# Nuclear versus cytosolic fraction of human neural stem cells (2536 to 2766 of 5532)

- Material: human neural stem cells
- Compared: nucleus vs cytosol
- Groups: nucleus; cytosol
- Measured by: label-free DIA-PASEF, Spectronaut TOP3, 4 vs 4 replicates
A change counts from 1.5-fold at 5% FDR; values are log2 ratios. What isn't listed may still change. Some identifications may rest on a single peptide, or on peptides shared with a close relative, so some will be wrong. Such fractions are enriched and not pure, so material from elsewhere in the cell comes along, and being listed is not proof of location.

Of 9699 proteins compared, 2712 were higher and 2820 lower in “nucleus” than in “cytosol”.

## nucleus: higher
- KLHL15 – Kelch-like protein 15 [Q96M94] [+1.5, 4/4 agree]
- DENND2A – DENN domain-containing protein 2A [Q9ULE3] [+1.5, 4/4 agree]
- CACTIN – Splicing factor Cactin [Q8WUQ7] [+1.5, 4/4 agree]
- TOPBP1 – DNA topoisomerase 2-binding protein 1 [Q92547] [+1.5, 4/4 agree]
- NACC2 – Nucleus accumbens-associated protein 2 [Q96BF6] [+1.5, 4/4 agree]
- SUPV3L1 – ATP-dependent RNA helicase SUPV3L1, mitochondrial [Q8IYB8] [+1.5, 4/4 agree]
- CPSF4 – Cleavage and polyadenylation specificity factor subunit 4 [O95639] [+1.5, 4/4 agree]
- ZNF629 – Zinc finger protein 629 [Q9UEG4] [+1.5, 4/4 agree]
- CYP4F2 – Cytochrome P450 4F2 [P78329] [+1.5, 4/4 agree]
- PSRC1 – Proline/serine-rich coiled-coil protein 1 [Q6PGN9] [+1.5, 4/4 agree]
- TRERF1 – Transcriptional-regulating factor 1 [Q96PN7] [+1.5, 4/4 agree]
- POLK – DNA polymerase kappa [Q9UBT6] [+1.5, 4/4 agree]
- ETV6 – Transcription factor ETV6 [P41212] [+1.5, 4/4 agree]
- KANK4 – KN motif and ankyrin repeat domain-containing protein 4 [Q5T7N3] [+1.5, 3/3 agree]
- PPP1CC – Serine/threonine-protein phosphatase PP1-gamma catalytic subunit [P36873] [+1.5, 4/4 agree]
- HSF2 – Heat shock factor protein 2 [Q03933] [+1.5, 4/4 agree]
- DYRK2 – Dual specificity tyrosine-phosphorylation-regulated kinase 2 [Q92630] [+1.5, 4/4 agree]
- SNRPC – U1 small nuclear ribonucleoprotein C [P09234] [+1.5, 4/4 agree]
- ARG1 – Arginase-1 [P05089] [+1.5, 4/4 agree]
- SALL2 – Sal-like protein 2 [Q9Y467] [+1.5, 4/4 agree]
- PALS1 – Protein PALS1 [Q8N3R9] [+1.5, 4/4 agree]
- ARHGAP39 – Rho GTPase-activating protein 39 [Q9C0H5] [+1.5, 4/4 agree]
- RYK – Tyrosine-protein kinase RYK [P34925] [+1.5, 4/4 agree]
- ZNF584 – Zinc finger protein 584 [Q8IVC4] [+1.5, 3/3 agree]
- ZKSCAN4 – Zinc finger protein with KRAB and SCAN domains 4 [Q969J2] [+1.5, 4/4 agree]
- TINF2 – TERF1-interacting nuclear factor 2 [Q9BSI4] [+1.5, 4/4 agree]
- ANAPC4 – Anaphase-promoting complex subunit 4 [Q9UJX5] [+1.5, 4/4 agree]
- SERINC5 – Serine incorporator 5 [Q86VE9] [+1.5, 4/4 agree]
- SLC5A6 – Sodium-dependent multivitamin transporter [Q9Y289] [+1.5, 4/4 agree]
- THOC5 – THO complex subunit 5 [Q13769] [+1.5, 4/4 agree]
- CRACD – Capping protein-inhibiting regulator of actin dynamics [Q6ZU35] [+1.5, 4/4 agree]
- SNU13 – NHP2-like protein 1 [P55769] [+1.5, 4/4 agree]
- SLC4A8 – Electroneutral sodium bicarbonate exchanger 1 [Q2Y0W8] [+1.5, 4/4 agree]
- ZNF655 – Zinc finger protein 655 [Q8N720] [+1.5, 4/4 agree]
- AMOT – Angiomotin [Q4VCS5] [+1.5, 4/4 agree]
- PHC1 – Polyhomeotic-like protein 1 [P78364] [+1.5, 4/4 agree]
- INO80B – INO80 complex subunit B [Q9C086] [+1.5, 4/4 agree]
- PALM2AKAP2 – PALM2-AKAP2 fusion protein [Q9Y2D5] [+1.5, 4/4 agree]
- AFF1 – AF4/FMR2 family member 1 [P51825] [+1.5, 4/4 agree]
- FTSJ3 – pre-rRNA 2'-O-ribose RNA methyltransferase FTSJ3 [Q8IY81] [+1.5, 4/4 agree]
- BRMS1 – Breast cancer metastasis-suppressor 1 [Q9HCU9] [+1.5, 4/4 agree]
- ANO10 – Anoctamin-10 [Q9NW15] [+1.5, 4/4 agree]
- LEO1 – RNA polymerase-associated protein LEO1 [Q8WVC0] [+1.5, 4/4 agree]
- H1-6 – Histone H1t [P22492] [+1.5, 4/4 agree]
- SRFBP1 – Serum response factor-binding protein 1 [Q8NEF9] [+1.5, 4/4 agree]
- CHERP – Calcium homeostasis endoplasmic reticulum protein [Q8IWX8] [+1.5, 4/4 agree]
- MFSD3 – Major facilitator superfamily domain-containing protein 3 [Q96ES6] [+1.5, 4/4 agree]
- TMX4 – Thioredoxin-related transmembrane protein 4 [Q9H1E5] [+1.5, 4/4 agree]
- GJA1 – Gap junction alpha-1 protein [P17302] [+1.5, 4/4 agree]
- TARDBP – TAR DNA-binding protein 43 [Q13148] [+1.5, 4/4 agree]
- ZBTB34 – Zinc finger and BTB domain-containing protein 34 [Q8NCN2] [+1.5, 4/4 agree]
- RBM17 – Splicing factor 45 [Q96I25] [+1.5, 4/4 agree]
- NPAS2 – Neuronal PAS domain-containing protein 2 [Q99743] [+1.5, 4/4 agree]
- EMG1 – Ribosomal RNA small subunit methyltransferase NEP1 [Q92979] [+1.5, 4/4 agree]
- NUP50 – Nuclear pore complex protein Nup50 [Q9UKX7] [+1.5, 4/4 agree]
- CEMIP2 – Cell surface hyaluronidase CEMIP2 [Q9UHN6] [+1.5, 4/4 agree]
- CDH2 – Cadherin-2 [P19022] [+1.5, 4/4 agree]
- EIF2AK2 – Interferon-induced, double-stranded RNA-activated protein kinase [P19525] [+1.5, 4/4 agree]
- MICALL2 – MICAL-like protein 2 [Q8IY33] [+1.5, 4/4 agree]
- SMNDC1 – Survival of motor neuron-related-splicing factor 30 [O75940] [+1.5, 4/4 agree]
- NECTIN2 – Nectin-2 [Q92692] [+1.5, 4/4 agree]
- ASB3 – Ankyrin repeat and SOCS box protein 3 [Q9Y575] [+1.5, 4/4 agree]
- CTBP2 – C-terminal-binding protein 2 [P56545] [+1.5, 4/4 agree]
- ACTR5 – Actin-related protein 5 [Q9H9F9] [+1.5, 4/4 agree]
- SNRPB – Small nuclear ribonucleoprotein-associated proteins B and B' [P14678] [+1.5, 4/4 agree]
- SLC2A1 – Solute carrier family 2, facilitated glucose transporter member 1 [P11166] [+1.4, 4/4 agree]
- PCBP3 – Poly(rC)-binding protein 3 [P57721] [+1.4, 4/4 agree]
- SRSF3 – Serine/arginine-rich splicing factor 3 [P84103] [+1.4, 4/4 agree]
- TUBA4A – Tubulin alpha-4A chain [P68366] [+1.4, 4/4 agree]
- UPF3B – Regulator of nonsense transcripts 3B [Q9BZI7] [+1.4, 4/4 agree]
- ZNF354C – Zinc finger protein 354C [Q86Y25] [+1.4, 4/4 agree]
- GPATCH11 – G patch domain-containing protein 11 [Q8N954] [+1.4, 4/4 agree]
- PHLDB2 – Pleckstrin homology-like domain family B member 2 [Q86SQ0] [+1.4, 4/4 agree]
- FBXO46 – F-box only protein 46 [Q6PJ61] [+1.4, 4/4 agree]
- ZNF322 – Zinc finger protein 322 [Q6U7Q0] [+1.4, 4/4 agree]
- APLF – Aprataxin and PNK-like factor [Q8IW19] [+1.4, 4/4 agree]
- MAF – Transcription factor Maf [O75444] [+1.4, 4/4 agree]
- APEX1 – DNA repair nuclease/redox regulator APEX1 [P27695] [+1.4, 4/4 agree]
- ZNF326 – DBIRD complex subunit ZNF326 [Q5BKZ1] [+1.4, 4/4 agree]
- KIAA1958 – Uncharacterized protein KIAA1958 [Q8N8K9] [+1.4, 4/4 agree]
- ZNF711 – Zinc finger protein 711 [Q9Y462] [+1.4, 4/4 agree]
- AMOTL1 – Angiomotin-like protein 1 [Q8IY63] [+1.4, 4/4 agree]
- MYADM – Myeloid-associated differentiation marker [Q96S97] [+1.4, 4/4 agree]
- CPSF1 – Cleavage and polyadenylation specificity factor subunit 1 [Q10570] [+1.4, 4/4 agree]
- HNRNPK – Heterogeneous nuclear ribonucleoprotein K [P61978] [+1.4, 4/4 agree]
- PKN1 – Serine/threonine-protein kinase N1 [Q16512] [+1.4, 4/4 agree]
- ZNF286A – Zinc finger protein 286A [Q9HBT8] [+1.4, 4/4 agree]
- WWP1 – NEDD4-like E3 ubiquitin-protein ligase WWP1 [Q9H0M0] [+1.4, 4/4 agree]
- UTP3 – Something about silencing protein 10 [Q9NQZ2] [+1.4, 4/4 agree]
- ZNF566 – Zinc finger protein 566 [Q969W8] [+1.4, 4/4 agree]
- ZSCAN5A – Zinc finger and SCAN domain-containing protein 5A [Q9BUG6] [+1.4, 4/4 agree]
- TEX30 – Testis-expressed protein 30 [Q5JUR7] [+1.4, 4/4 agree]
- PCF11 – Pre-mRNA cleavage complex 2 protein Pcf11 [O94913] [+1.4, 4/4 agree]
- EBF3 – Transcription factor COE3 [Q9H4W6] [+1.4, 4/4 agree]
- CDPF1 – Cysteine-rich DPF motif domain-containing protein 1 [Q6NVV7] [+1.4, 4/4 agree]
- FGFBP3 – Fibroblast growth factor-binding protein 3 [Q8TAT2] [+1.4, 4/4 agree]
- HECTD4 – Probable E3 ubiquitin-protein ligase HECTD4 [Q9Y4D8] [+1.4, 4/4 agree]
- NSL1 – Kinetochore-associated protein NSL1 homolog [Q96IY1] [+1.4, 4/4 agree]
- SLC1A4 – Neutral amino acid transporter A [P43007] [+1.4, 4/4 agree]
- L1CAM – Neural cell adhesion molecule L1 [P32004] [+1.4, 4/4 agree]
- WDR83 – WD repeat domain-containing protein 83 [Q9BRX9] [+1.4, 4/4 agree]
- NKAIN1 – Sodium/potassium-transporting ATPase subunit beta-1-interacting protein 1 [Q4KMZ8] [+1.4, 4/4 agree]
- ZNF414 – Zinc finger protein 414 [Q96IQ9] [+1.4, 4/4 agree]
- APBB2 – Amyloid beta precursor protein binding family B member 2 [Q92870] [+1.4, 4/4 agree]
- DDX18 – ATP-dependent RNA helicase DDX18 [Q9NVP1] [+1.4, 4/4 agree]
- ZNF653 – Zinc finger protein 653 [Q96CK0] [+1.4, 4/4 agree]
- RPA3 – Replication protein A 14 kDa subunit [P35244] [+1.4, 4/4 agree]
- PEX7 – Peroxisomal targeting signal 2 receptor [O00628] [+1.4, 2/2 agree]
- TTYH2 – Protein tweety homolog 2 [Q9BSA4] [+1.4, 3/3 agree]
- ZNF697 – Zinc finger protein 697 [Q5TEC3] [+1.4, 4/4 agree]
- ANTXR2 – Anthrax toxin receptor 2 [P58335] [+1.4, 4/4 agree]
- NEIL2 – Endonuclease 8-like 2 [Q969S2] [+1.4, 4/4 agree]
- XPR1 – Solute carrier family 53 member 1 [Q9UBH6] [+1.4, 4/4 agree]
- SHROOM3 – Protein Shroom3 [Q8TF72] [+1.4, 4/4 agree]
- FSD1 – Fibronectin type III and SPRY domain-containing protein 1 [Q9BTV5] [+1.4, 4/4 agree]
- EP400P1 – Putative EP400-like protein [Q6ZTU2] [+1.4, 4/4 agree]

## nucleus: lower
- BTF3L4 – Transcription factor BTF3 homolog 4 [Q96K17] [-1.4, 4/4 agree]
- PTOV1 – Prostate tumor-overexpressed gene 1 protein [Q86YD1] [-1.4, 4/4 agree]
- SEPTIN5 – Septin-5 [Q99719] [-1.4, 4/4 agree]
- USP28 – Ubiquitin carboxyl-terminal hydrolase 28 [Q96RU2] [-1.4, 4/4 agree]
- UBE2L3 – Ubiquitin-conjugating enzyme E2 L3 [P68036] [-1.4, 4/4 agree]
- CRIP2 – Cysteine-rich protein 2 [P52943] [-1.4, 4/4 agree]
- GPN1 – GPN-loop GTPase 1 [Q9HCN4] [-1.4, 4/4 agree]
- KXD1 – KxDL motif-containing protein 1 [Q9BQD3] [-1.4, 4/4 agree]
- ATL2 – Atlastin-2 [Q8NHH9] [-1.4, 4/4 agree]
- NFU1 – NFU1 iron-sulfur cluster scaffold homolog, mitochondrial [Q9UMS0] [-1.4, 4/4 agree]
- EIF3K – Eukaryotic translation initiation factor 3 subunit K [Q9UBQ5] [-1.4, 4/4 agree]
- MMACHC – Cyanocobalamin reductase / alkylcobalamin dealkylase [Q9Y4U1] [-1.4, 4/4 agree]
- GSTK1 – Glutathione S-transferase kappa 1 [Q9Y2Q3] [-1.4, 4/4 agree]
- TNS3 – Tensin-3 [Q68CZ2] [-1.4, 4/4 agree]
- GUK1 – Guanylate kinase [Q16774] [-1.4, 4/4 agree]
- DOP1B – Protein DOP1B [Q9Y3R5] [-1.4, 4/4 agree]
- HEXA – Beta-hexosaminidase subunit alpha [P06865] [-1.4, 4/4 agree]
- PDLIM5 – PDZ and LIM domain protein 5 [Q96HC4] [-1.4, 4/4 agree]
- WDR62 – WD repeat-containing protein 62 [O43379] [-1.4, 4/4 agree]
- CDC25C – M-phase inducer phosphatase 3 [P30307] [-1.4, 4/4 agree]
- PYCR3 – Pyrroline-5-carboxylate reductase 3 [Q53H96] [-1.4, 4/4 agree]
- GCAT – 2-amino-3-ketobutyrate coenzyme A ligase, mitochondrial [O75600] [-1.4, 4/4 agree]
- YKT6 – Synaptobrevin homolog YKT6 [O15498] [-1.4, 4/4 agree]
- ADA – Adenosine deaminase [P00813] [-1.4, 4/4 agree]
- RNASET2 – Ribonuclease T2 [O00584] [-1.4, 4/4 agree]
- PTGES3 – Prostaglandin E synthase 3 [Q15185] [-1.4, 4/4 agree]
- ANXA7 – Annexin A7 [P20073] [-1.4, 4/4 agree]
- ATP6V1E1 – V-type proton ATPase subunit E 1 [P36543] [-1.4, 4/4 agree]
- COPS9 – COP9 signalosome complex subunit 9 [Q8WXC6] [-1.4, 2/2 agree]
- GPT2 – Alanine aminotransferase 2 [Q8TD30] [-1.4, 4/4 agree]
- PALD1 – Paladin [Q9ULE6] [-1.4, 4/4 agree]
- LYPLAL1 – Lysophospholipase-like protein 1 [Q5VWZ2] [-1.4, 4/4 agree]
- ECHDC1 – Ethylmalonyl-CoA decarboxylase [Q9NTX5] [-1.4, 4/4 agree]
- DESI1 – Desumoylating isopeptidase 1 [Q6ICB0] [-1.4, 3/3 agree]
- GLA – Alpha-galactosidase A [P06280] [-1.4, 4/4 agree]
- QARS1 – Glutamine--tRNA ligase [P47897] [-1.4, 4/4 agree]
- HDHD3 – Haloacid dehalogenase-like hydrolase domain-containing protein 3 [Q9BSH5] [-1.4, 4/4 agree]
- NCDN – Neurochondrin [Q9UBB6] [-1.4, 4/4 agree]
- STK26 – Serine/threonine-protein kinase 26 [Q9P289] [-1.4, 4/4 agree]
- NFX1 – Transcriptional repressor NF-X1 [Q12986] [-1.4, 4/4 agree]
- CCT7 – T-complex protein 1 subunit eta [Q99832] [-1.4, 4/4 agree]
- PHLPP1 – PH domain leucine-rich repeat-containing protein phosphatase 1 [O60346] [-1.4, 4/4 agree]
- ANP32E – Acidic leucine-rich nuclear phosphoprotein 32 family member E [Q9BTT0] [-1.4, 4/4 agree]
- WDR91 – WD repeat-containing protein 91 [A4D1P6] [-1.4, 4/4 agree]
- WASHC2A – WASH complex subunit 2A [Q641Q2] [-1.4, 4/4 agree]
- DCP1B – mRNA-decapping enzyme 1B [Q8IZD4] [-1.4, 4/4 agree]
- STK11IP – Serine/threonine-protein kinase 11-interacting protein [Q8N1F8] [-1.4, 4/4 agree]
- GID8 – Glucose-induced degradation protein 8 homolog [Q9NWU2] [-1.4, 4/4 agree]
- BTF3 – Transcription factor BTF3 [P20290] [-1.4, 4/4 agree]
- IFIT5 – Interferon-induced protein with tetratricopeptide repeats 5 [Q13325] [-1.4, 4/4 agree]
- FIGNL2 – Fidgetin-like protein 2 [A6NMB9] [-1.4, 4/4 agree]
- CRTC1 – CREB-regulated transcription coactivator 1 [Q6UUV9] [-1.4, 4/4 agree]
- USP15 – Ubiquitin carboxyl-terminal hydrolase 15 [Q9Y4E8] [-1.4, 4/4 agree]
- PPP6R3 – Serine/threonine-protein phosphatase 6 regulatory subunit 3 [Q5H9R7] [-1.4, 4/4 agree]
- RPS6KA1 – Ribosomal protein S6 kinase alpha-1 [Q15418] [-1.4, 4/4 agree]
- COMMD9 – COMM domain-containing protein 9 [Q9P000] [-1.4, 4/4 agree]
- PDP1 – [Pyruvate dehydrogenase [acetyl-transferring]]-phosphatase 1, mitochondrial [Q9P0J1] [-1.4, 4/4 agree]
- SMUG1 – Single-strand selective monofunctional uracil DNA glycosylase [Q53HV7] [-1.4, 4/4 agree]
- APPL2 – DCC-interacting protein 13-beta [Q8NEU8] [-1.4, 4/4 agree]
- RBKS – Ribokinase [Q9H477] [-1.4, 4/4 agree]
- PRDX5 – Peroxiredoxin-5, mitochondrial [P30044] [-1.4, 4/4 agree]
- SNX30 – Sorting nexin-30 [Q5VWJ9] [-1.4, 4/4 agree]
- KIF5C – Kinesin heavy chain isoform 5C [O60282] [-1.4, 4/4 agree]
- TAB2 – TGF-beta-activated kinase 1 and MAP3K7-binding protein 2 [Q9NYJ8] [-1.4, 4/4 agree]
- VAV2 – Guanine nucleotide exchange factor VAV2 [P52735] [-1.4, 4/4 agree]
- GRPEL2 – GrpE protein homolog 2, mitochondrial [Q8TAA5] [-1.4, 4/4 agree]
- OLA1 – Obg-like ATPase 1 [Q9NTK5] [-1.4, 4/4 agree]
- ARHGEF7 – Rho guanine nucleotide exchange factor 7 [Q14155] [-1.4, 4/4 agree]
- TUBB3 – Tubulin beta-3 chain [Q13509] [-1.4, 4/4 agree]
- RBM12 – RNA-binding protein 12 [Q9NTZ6] [-1.4, 4/4 agree]
- FUZ – Protein fuzzy homolog [Q9BT04] [-1.4, 2/2 agree]
- ABHD11 – sn-1-specific diacylglycerol lipase ABHD11 [Q8NFV4] [-1.4, 4/4 agree]
- PRCP – Lysosomal Pro-X carboxypeptidase [P42785] [-1.4, 4/4 agree]
- MAGED1 – Melanoma-associated antigen D1 [Q9Y5V3] [-1.4, 4/4 agree]
- STARD4 – StAR-related lipid transfer protein 4 [Q96DR4] [-1.4, 4/4 agree]
- CHML – Rab proteins geranylgeranyltransferase component A 2 [P26374] [-1.4, 4/4 agree]
- KLC1 – Kinesin light chain 1 [Q07866] [-1.4, 4/4 agree]
- GSTT1 – Glutathione S-transferase theta-1 [P30711] [-1.4, 4/4 agree]
- MOB3B – MOB kinase activator 3B [Q86TA1] [-1.4, 4/4 agree]
- NT5DC2 – 5'-nucleotidase domain-containing protein 2 [Q9H857] [-1.4, 4/4 agree]
- TAGLN2 – Transgelin-2 [P37802] [-1.4, 4/4 agree]
- POGK – Pogo transposable element with KRAB domain [Q9P215] [-1.4, 4/4 agree]
- RPS15 – Small ribosomal subunit protein uS19 [P62841] [-1.4, 4/4 agree]
- DARS1 – Aspartate--tRNA ligase, cytoplasmic [P14868] [-1.4, 4/4 agree]
- CNPY4 – Protein canopy homolog 4 [Q8N129] [-1.4, 4/4 agree]
- EIF2B1 – Translation initiation factor eIF2B subunit alpha [Q14232] [-1.4, 4/4 agree]
- ZNF511 – Zinc finger protein 511 [Q8NB15] [-1.4, 4/4 agree]
- URM1 – Ubiquitin-related modifier 1 [Q9BTM9] [-1.4, 4/4 agree]
- ATL1 – Atlastin-1 [Q8WXF7] [-1.4, 4/4 agree]
- GRIPAP1 – GRIP1-associated protein 1 [Q4V328] [-1.4, 4/4 agree]
- EIF3L – Eukaryotic translation initiation factor 3 subunit L [Q9Y262] [-1.4, 4/4 agree]
- AP5B1 – AP-5 complex subunit beta-1 [Q2VPB7] [-1.4, 4/4 agree]
- BLOC1S2 – Biogenesis of lysosome-related organelles complex 1 subunit 2 [Q6QNY1] [-1.4, 4/4 agree]
- UBE2M – NEDD8-conjugating enzyme Ubc12 [P61081] [-1.4, 4/4 agree]
- AIP – AH receptor-interacting protein [O00170] [-1.4, 4/4 agree]
- AP1G1 – AP-1 complex subunit gamma-1 [O43747] [-1.4, 4/4 agree]
- PLPBP – Pyridoxal phosphate homeostasis protein [O94903] [-1.4, 4/4 agree]
- PRRC2B – Protein PRRC2B [Q5JSZ5] [-1.4, 4/4 agree]
- MAP3K7 – Mitogen-activated protein kinase kinase kinase 7 [O43318] [-1.4, 4/4 agree]
- ELP3 – Elongator complex protein 3 [Q9H9T3] [-1.4, 4/4 agree]
- SMN1 – Survival motor neuron protein [Q16637] [-1.4, 4/4 agree]
- TRAF2 – TNF receptor-associated factor 2 [Q12933] [-1.4, 4/4 agree]
- ELP2 – Elongator complex protein 2 [Q6IA86] [-1.4, 4/4 agree]
- CNN2 – Calponin-2 [Q99439] [-1.4, 4/4 agree]
- GEMIN4 – Gem-associated protein 4 [P57678] [-1.4, 4/4 agree]
- PTGES2 – Prostaglandin E synthase 2 [Q9H7Z7] [-1.4, 4/4 agree]
- HEXIM1 – Protein HEXIM1 [O94992] [-1.4, 4/4 agree]
- EXOC4 – Exocyst complex component 4 [Q96A65] [-1.4, 4/4 agree]
- PTER – N-acetyltaurine hydrolase [Q96BW5] [-1.4, 2/2 agree]
- ZNF330 – Zinc finger protein 330 [Q9Y3S2] [-1.4, 4/4 agree]
- TAX1BP1 – Tax1-binding protein 1 [Q86VP1] [-1.4, 4/4 agree]
- DDI2 – Protein DDI1 homolog 2 [Q5TDH0] [-1.4, 4/4 agree]
- CASTOR2 – Cytosolic arginine sensor for mTORC1 subunit 2 [A6NHX0] [-1.4, 4/4 agree]
- EXOC5 – Exocyst complex component 5 [O00471] [-1.4, 4/4 agree]
- SIAH1 – E3 ubiquitin-protein ligase SIAH1 [Q8IUQ4] [-1.4, 3/3 agree]